Homo sapiens cDNA FLJ76656, highly similar to Homo sapiens scaffold attachment factor B (SAFB), mRNA (A8K329)

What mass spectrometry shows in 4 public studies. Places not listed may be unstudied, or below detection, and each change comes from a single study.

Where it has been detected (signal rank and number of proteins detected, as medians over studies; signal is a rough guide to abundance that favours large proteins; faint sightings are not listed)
• T2 cells; #170 of 4700 (1 study)
• gingival fibroblasts (Homo sapiens with Human alphaherpesvirus 1); #1600 of 5200 (1 study)
• coronary artery smooth muscle cells; #1700 of 3600 (2 studies, 1600 to 1700)